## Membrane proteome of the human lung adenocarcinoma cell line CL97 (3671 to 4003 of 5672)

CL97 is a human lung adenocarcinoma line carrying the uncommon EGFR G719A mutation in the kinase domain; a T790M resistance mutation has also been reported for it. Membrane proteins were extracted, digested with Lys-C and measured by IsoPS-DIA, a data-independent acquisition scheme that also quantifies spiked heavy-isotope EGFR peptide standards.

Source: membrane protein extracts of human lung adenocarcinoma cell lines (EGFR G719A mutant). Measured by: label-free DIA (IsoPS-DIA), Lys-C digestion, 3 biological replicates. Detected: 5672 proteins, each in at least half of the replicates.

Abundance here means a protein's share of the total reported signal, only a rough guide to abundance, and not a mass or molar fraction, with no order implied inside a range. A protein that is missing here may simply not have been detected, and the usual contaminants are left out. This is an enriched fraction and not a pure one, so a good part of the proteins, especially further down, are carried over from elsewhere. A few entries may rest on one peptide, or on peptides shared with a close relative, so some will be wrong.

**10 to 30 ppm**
AAK1; ABCA13; ABCF3; ABHD17B; ABHD4; ACOT4; ACOX1; ADCYAP1; ADRM1; AHCTF1; AKR1B10; ALDH6A1; AMDHD2; ANK3; ANKMY2; ANTXR1; APOBEC3C; APTX.
AREG; ARFGAP3; ARHGEF1; ARHGEF17; ARHGEF40; ARHGEF7; ARL4C; ARMC9; ARMH3; ATF6; ATXN2L; AUH; BAZ1A; BCAT2; BCCIP; BCKDHB; BCR; BDH1.
BICD1; BLMH; BLTP1; BMS1; BOP1; BSDC1; BUB1; C18orf32; C1orf21; C3orf33; CADM4; CARHSP1; CAVIN3; CD2BP2; CDC27; CDC42BPA; CDIPT; CDK17.
CEBPZOS; CGAS; CIAO2A; CIRBP; CLMP; CMIP; CNDP2; CNOT10; COG7; COPS3; COPS4; COPS5; COQ10B; COQ5; COQ8B; CPSF3; CPSF4; CRELD1.
CSGALNACT2; CSK; CTNNA1; DBT; DCLK1; DCTN3; DDX51; DDX52; DENND10; DENND4C; DEPDC1B; DGUOK; DHX57; DIDO1; DNPEP; DPF2; DPP3; DRC7.
EDEM1; EDIL3; EFCAB14; EHBP1L1; EIF2B3; ELP1; EMC2; EML2; EP400; EPB41; EPHB3; EPN3; EPS8L2; ERCC6L; ESAM; FABP5; FAM114A1; FLAD1.
FOLR1; FURIN; GEMIN4; GFM2; GIGYF2; GLE1; GLO1; GOLGA3; GRAMD1C; GRIPAP1; GSTZ1; GTF3C1; GTPBP2; GUCD1; HARS2; HECTD1; HECTD4; HELLS.
HGS; HNRNPA0; HPGD; HSD3B7; IFITM1/IFITM3/IFITM2; ILKAP; IMMP1L; IQSEC1; ITGB2; ITPRIP; JAK2; JTB; KCNMA1; KLHL8; L2HGDH; LAMA4; LRCH2; LRRC4B.
LRRFIP1; LRWD1; LY6E; LYRM4; MACROD1; MANBA; MAP2K4; MAP3K11; MAP4K4; MAPK14; MAPK3; MAPK7; MARCHF8; MARK1; MAT2B; ME3; MFSD11; MICU1.
MIGA2; MIPEP; MPZL2; MRM3; MRPS23; MTHFS; MTPAP; MTREX; MYEF2; MYH10; MYH11; MYO5C; NAALAD2; NCAPH; NCOA5; NDRG1; NDUFAF1; NDUFB7.
NDUFS8; NEK6; NIP7; NIPSNAP1; NKTR; NLRX1; NOSIP; NR3C1; NSA2; NSFL1C; NT5DC2; NUB1; NUCKS1; NUMB; NUP153; NUTF2; NVL; OAS2.
OS9; OTUB1; OTULINL; OVCA2; PAK3/PAK1; PCGF1; PCK2; PCNX3; PDE12; PEX2; PGAM5; PGAP6; PGM2L1; PIEZO1; PLBD2; PLEKHF2; PLSCR3; PLXNB1.
POC5; POFUT2; POLD1; POLR2A; POMT2; PPAT; PPP2R2A; PROSER2; PSMD10; PSPC1; PTCD1; PTGES; PTPN12; PTPN23; PTPN9; PUS1; QRICH1; RALGAPB.
RAPGEF1; RASA1; RB1; RBBP6; RBM34; RBM42; RCC2; RECQL5; RICTOR; RPA3; RPS19BP1; RPS6KA4; RPUSD3; RRN3; S100A9; SAR1B; SARG; SCAF4.
SCAMP3; SCD5; SCN1B; SCRN1; SEC14L2; SEC16A; SEH1L; SEPTIN3; SETD3; SH2D4A; SH3PXD2B; SHC1; SIN3B; SLC10A7; SLC15A3; SLC25A23; SLC30A7; SLC39A9.
SLC4A4; SLC5A6; SLC7A2; SLCO2A1; SMARCA2; SNF8; SNX25; SPECC1L; SPG11; SPRY1; SPRY4; SRC; SREK1; ST8SIA1; STK24; STK38; STUB1; STXBP6.
SUPV3L1; SV2A; SYT1; TAPBPL; TBL1XR1; TDRD9; TEX10; TFB1M; TFB2M; THG1L; THSD1; THUMPD1; TIMM21; TJP3; TKFC; TMEM156; TMEM248; TOMM34.
TPP2; TPX2; TRIM4; TRIM8; TSR3; TTPAL; TXNIP; UBE2Q1/UBE2Q2; UBE2Z; UBFD1; UPF2; UQCC5; URB1; URGCP; USP11; USP15; UTP3; VAC14.
WASHC1/WASH4P/WASH3P/…; WDR18; WDR82; WNK1; WWP2; XK; XPO7; XRCC1; ZC3HC1.